**Glycine max Glucose-6-phosphate 1-epimerase (LOC100787970)**

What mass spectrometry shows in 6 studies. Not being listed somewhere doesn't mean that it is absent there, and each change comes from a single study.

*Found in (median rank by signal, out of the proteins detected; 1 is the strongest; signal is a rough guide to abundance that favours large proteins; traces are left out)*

• root [#660 of 5500 (1 study)]
• radicle [#1000 of 3100 (1 study)]
• leaf [#1500 of 4500 (2 studies, 810 to 2200)]
• alternative protein food [#1600 of 4300 (1 study)]
• seed [#2000 of 3500 (1 study)]